## I79_010924 (Reticulon-4) in Cricetulus griseus

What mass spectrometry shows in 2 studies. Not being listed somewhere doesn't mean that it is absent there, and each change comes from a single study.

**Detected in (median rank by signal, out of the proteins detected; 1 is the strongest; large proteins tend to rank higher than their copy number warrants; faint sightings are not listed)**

- CHO-K1GS cells: rank 1900 of 4700 (1 study)
- CHO-K1 cells: rank 2500 of 4400 (1 study)

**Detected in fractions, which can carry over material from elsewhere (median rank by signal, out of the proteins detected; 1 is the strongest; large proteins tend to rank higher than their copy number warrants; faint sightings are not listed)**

- CHO cells, subcellular fractions pooled: rank 1100 of 4600 (1 study)